# Solute carrier family 25 member 36 (Slc25a36), Rattus norvegicus

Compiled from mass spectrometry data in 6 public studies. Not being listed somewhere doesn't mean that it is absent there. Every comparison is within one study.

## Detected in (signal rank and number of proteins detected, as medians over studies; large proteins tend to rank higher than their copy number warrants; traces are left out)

- kidney tubules | rank 1900 of 5900 (1 study)
- heart | rank 1900 of 5500 (2 studies, 1300 to 2600)
- glomerulus | rank 2300 of 6200 (1 study)
- hippocampus | rank 4500 of 7300 (2 studies, 3300 to 5700)

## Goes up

- cryoapplication spinal cord injury site vs intact (15 h), in spinal cord of adult Sprague-Dawley rats: 1.6× (n=2)